# PCBD2 Pterin-4-alpha-carbinolamine dehydratase 2 in Homo sapiens (entries 1 to 170 of 341)

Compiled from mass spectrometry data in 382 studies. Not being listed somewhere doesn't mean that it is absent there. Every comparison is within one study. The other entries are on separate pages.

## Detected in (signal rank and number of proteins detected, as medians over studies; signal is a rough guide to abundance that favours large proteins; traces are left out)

* type 2 skeletal muscle fibers | #460 of 1900 (1 study)
* interventricular septum | #780 of 5400 (1 study)
* type 1 skeletal muscle fibers | #480 of 1900 (1 study)
* stem cell-derived islets | #790 of 4700 (1 study)
* skeletal muscle fibers | #550 of 2000 (7 studies, 470 to 1500)
* occipital artery | #820 of 4200 (1 study)
* skeletal muscle | #600 of 2200 (15 studies, middle half 500 to 820)
* soleus muscle | #910 of 4700 (2 studies, 860 to 950)
* left ventricle | #1100 of 5000 (5 studies, 830 to 1700)
* red blood cells | #470 of 840 (3 studies, 440 to 540)
* IGROV1 cells | #1200 of 5200 (1 study)
* heart | #1100 of 4200 (3 studies, 340 to 1700)
* bone marrow plasma cells | #1200 of 4900 (2 studies, 810 to 1700)
* left atrium | #1300 of 5300 (1 study)
* myocardium | #1000 of 2800 (1 study)
* skull | #1300 of 4200 (2 studies, 790 to 1800)
* right atrium | #1500 of 5200 (2 studies, 1200 to 1700)
* reticulocytes | #700 of 1200 (1 study)
* heart left ventricle | #1600 of 5500 (3 studies, 1500 to 1700)
* muscle-tendon tissue | #1200 of 3000 (1 study)
* double-positive cells | #1600 of 5800 (1 study)
* temporal artery | #1400 of 4200 (1 study)
* frontal cortex | #1600 of 5500 (2 studies, 500 to 2800)
* ES-2 cells | #1600 of 4800 (1 study)
* SK-OV-3 cells | #1600 of 4900 (1 study)
* articular chondrocytes | #2000 of 7200 (1 study)
* OVSAHO cells | #1700 of 5000 (1 study)
* SK-N-BE(2) cells | #2100 of 7600 (1 study)
* right atrial appendage | #1500 of 3900 (1 study)
* microglia | #2100 of 7200 (1 study)
* KURAMOCHI cells | #1800 of 5100 (1 study)
* subcutaneous adipose tissue | #1800 of 4800 (2 studies, 1100 to 2400)
* neurons | #1900 of 5800 (1 study)
* leukemic stem/progenitor cells | #2300 of 7800 (1 study)
* lung tumor | #2100 of 6800 (2 studies)
* iPSC-derived dopaminergic neurons | #2400 of 8800 (1 study)
* A2780 cells | #2000 of 6300 (2 studies, 1400 to 2700)
* NIH:OVCAR-3 cells | #1800 of 4900 (1 study)
* SK-MEL-2 cells | #2100 of 6600 (1 study)
* rectal cancer | #1700 of 4000 (1 study)
* kidney | #1500 of 3000 (3 studies, 1300 to 2100)
* Capan-2 cells | #1900 of 4900 (1 study)
* substantia nigra | #1900 of 5000 (2 studies, 1900 to 2000)
* H441 cells | #2400 of 7600 (3 studies, 1700 to 2900)
* LGG275 astrocytoma cells | #2000 of 5300 (1 study)
* adipose tissue mast cells | #1500 of 3000 (1 study)
* mobilized peripheral blood CD34+ cells | #2600 of 8300 (1 study)
* pelvis | #2100 of 5400 (1 study)
* skin-derived mast cells | #1800 of 4100 (1 study)
* meninges | #1600 of 3100 (1 study)
* NCI-H2030 cells | #2300 of 6200 (1 study)
* diffuse intrinsic pontine glioma cells | #1900 of 4100 (1 study)
* stratum corneum | #1700 of 3500 (1 study)
* neutrophils | #1800 of 3800 (2 studies, 1200 to 2400)
* skin mast cells | #1600 of 2900 (1 study)
* hepatocytes | #1800 of 3900 (2 studies, 1600 to 2000)
* vertebra | #2200 of 5700 (1 study)
* exocrine pancreas | #2300 of 5800 (2 studies, 2000 to 2500)
* CaOV3 cells | #2200 of 5000 (1 study)
* neural progenitor cells | #2500 of 6700 (2 studies, 2400 to 2600)
* medulloblastoma tumor | #2900 of 8300 (1 study)
* LPS141 cells | #2600 of 6600 (1 study)
* vertebra bone marrow | #2300 of 5400 (1 study)
* pancreatic cancer cell lines | #1900 of 3500 (1 study)
* HMy2.C1R cells | #2800 of 7700 (1 study)
* pancreatic islets | #2700 of 6900 (1 study)
* THP-1 macrophages | #2400 of 5500 (4 studies, 1200 to 3000)
* BE(2)-C cells | #2800 of 7400 (1 study)
* HEK293 Flp-In cells | #3000 of 8400 (1 study)
* AML cells | #2500 of 6000 (1 study)
* PEO1 cells | #2600 of 6300 (1 study)
* synovial membrane | #2700 of 7000 (1 study)
* adrenal gland | #2800 of 6900 (2 studies, 1900 to 3700)
* mammary xenograft tumor (Homo sapiens with Mus musculus) | #3000 of 8100 (1 study)
* JHOC-5 cells | #2800 of 6900 (2 studies, 1900 to 3700)
* MCF-7 cells | #2500 of 5600 (16 studies, middle half 2200 to 3800)
* colorectal adenoma | #2800 of 6300 (2 studies, 1600 to 4000)
* DAOY cells | #3000 of 7000 (1 study)
* SW480 cells | #3200 of 7900 (5 studies, 2300 to 4300)
* colon cancer cells | #2800 of 6100 (1 study)
* breast tumor | #2500 of 4700 (2 studies, 2200 to 2700)
* right ventricle myocardium | #1800 of 2600 (1 study)
* Panc-1 cells | #2900 of 6600 (2 studies, 2600 to 3300)
* NCI-H292 cells | #2800 of 6000 (1 study)
* low-grade serous ovarian carcinoma cell lines | #2700 of 5500 (1 study)
* lung adenocarcinoma cells | #3100 of 7100 (2 studies, 2300 to 3800)
* choroid plexus organoids | #2900 of 6300 (1 study)
* pancreas | #2900 of 6300 (2 studies)
* medulloblastoma | #3200 of 7700 (2 studies, 2800 to 3600)
* LNCaP AI cells | #3000 of 6700 (1 study)
* liver metastasis | #3100 of 7000 (1 study)
* monocyte-derived macrophages | #2800 of 5700 (4 studies, 2000 to 4000)
* MV4-11 cells | #3400 of 8400 (2 studies, 2200 to 4700)
* chronic lymphocytic leukemia cells | #2400 of 4000 (2 studies, 2200 to 2500)
* skull bone marrow | #2500 of 4300 (1 study)
* VL-17A cells | #2900 of 6100 (1 study)
* pericytes (Homo sapiens with Severe acute respiratory syndrome coronavirus 2) | #3100 of 6500 (1 study)
* cerebral organoids | #3300 of 7500 (3 studies, 2400 to 4500)
* primary hepatocytes | #2800 of 5400 (2 studies, 2600 to 3000)
* U2OS cells | #3300 of 7600 (3 studies, 3200 to 5500)
* CD4+CCR6+ T cells | #2700 of 5000 (1 study)
* colorectal tumor | #3800 of 10000 (1 study)
* brain | #2900 of 5500 (2 studies, 2100 to 3600)
* MM.1S cells | #3200 of 7000 (3 studies, 2700 to 5200)
* cardiac organoids | #2800 of 5200 (2 studies, 2200 to 3400)
* SH-SY5Y cells | #3600 of 8400 (7 studies, 1100 to 6500)
* HPAF-II cells | #2700 of 4900 (1 study)
* jejunal enteroids | #3200 of 6700 (1 study)
* NB1 cells | #3600 of 8300 (2 studies, 2700 to 4500)
* pericytes (Homo sapiens with Human immunodeficiency virus 1 with Severe acute respiratory syndrome coronavirus 2) | #3200 of 6500 (1 study)
* HCT116 cells | #3400 of 7400 (5 studies, 2900 to 4300)
* liver | #2800 of 4900 (11 studies, middle half 2400 to 3300)
* bladder cancer cell lines | #2800 of 4900 (1 study)
* colon goblet cells | #3300 of 6800 (1 study)
* THP-1 cells | #3200 of 6100 (6 studies, 2200 to 4200)
* AGS cells | #3000 of 5300 (3 studies, 1300 to 3100)
* iPSC-derived neurons | #3500 of 7500 (2 studies, 2500 to 4500)
* iPSC-derived macrophages | #3900 of 9100 (1 study)
* LNCaP cells | #3300 of 6400 (4 studies, 2000 to 3600)
* pancreatic tumor | #3700 of 8200 (2 studies, 3700 to 3800)
* glioblastoma | #3800 of 8300 (2 studies, 2400 to 5100)
* SW620 cells | #3700 of 7900 (1 study)
* colon | #3200 of 5800 (2 studies, 2400 to 3900)
* 22Rv1 cells | #3400 of 6700 (3 studies, 3000 to 3800)
* cultured adipocytes | #3200 of 6000 (1 study)
* pancreatic neuroendocrine neoplasm | #3500 of 7000 (1 study)
* LS1034 cells | #3700 of 7900 (1 study)
* BT-549 cells | #3600 of 7500 (1 study)
* H1299 cells | #3700 of 7500 (2 studies, 3000 to 4300)
* blood neutrophils | #2800 of 4500 (3 studies, 1900 to 3000)
* OVCAR-3 cells | #3900 of 8700 (2 studies, 2000 to 5900)
* CD4+ T cells | #3700 of 7700 (2 studies, 3600 to 3900)
* K562 cells | #3400 of 6500 (8 studies, middle half 2600 to 3800)
* pelvis bone marrow | #3100 of 5500 (1 study)
* urinary bladder | #2900 of 4600 (1 study)
* A549 cells | #3700 of 7500 (11 studies, middle half 3400 to 4500)
* lymphoma cell lines | #4100 of 9100 (1 study)
* skin | #3100 of 5200 (1 study)
* MCF10A cells | #3700 of 7300 (4 studies, 1900 to 4900)
* PSN1 cells | #4100 of 8900 (1 study)
* Caco-2 cells (Homo sapiens with Severe acute respiratory syndrome coronavirus 2) | #3000 of 4700 (2 studies, 2900 to 3100)
* lung | #4100 of 8800 (3 studies, 2700 to 4900)
* Jurkat cells | #3900 of 8000 (4 studies, 2300 to 5800)
* LS174T cells | #3400 of 6000 (1 study)
* T24 cells | #3400 of 6100 (2 studies, 910 to 5900)
* pericytes | #3500 of 6500 (1 study)
* sperm | #3600 of 6800 (2 studies, 2500 to 4800)
* Merkel cell carcinoma xenograft tumor (Homo sapiens with Mus musculus) | #4600 of 11000 (1 study)
* HepG2 cells | #3900 of 7800 (12 studies, middle half 3300 to 4700)
* aortic endothelial cells | #4100 of 8600 (1 study)
* BT-474 cells | #4000 of 8000 (2 studies, 2800 to 5200)
* OV231 cells | #3800 of 7200 (1 study)
* BLM cells | #4000 of 7700 (1 study)
* iPSC-derived microglia | #3700 of 6700 (2 studies, 3300 to 4100)
* Caco-2 cells | #3000 of 4500 (1 study)
* melanoma | #3100 of 4800 (1 study)
* peripheral blood mononuclear cells | #3600 of 6500 (2 studies, 3400 to 3800)
* jejunal enterocytes | #3600 of 6200 (1 study)
* patient-derived tumoroids | #3700 of 6600 (1 study)
* breast | #3900 of 7300 (1 study)
* colorectal cancer organoids | #3700 of 6300 (2 studies, 3500 to 3800)
* NCI-H660 cells | #4500 of 9500 (1 study)
* MEG-01 cells | #4000 of 7400 (1 study)
* MOLM-13 cells | #3800 of 6600 (2 studies, 1400 to 6100)
* TT cells | #4200 of 8100 (1 study)
* NCI-H1975 cells | #4200 of 7900 (1 study)
* blood outgrowth endothelial cells | #4300 of 8300 (1 study)
* pluripotent stem cells | #3500 of 5600 (1 study)
* transplanted colon organoids | #3900 of 6700 (1 study)
* iPSC-derived cardiomyocytes | #3800 of 6400 (4 studies, 1700 to 6200)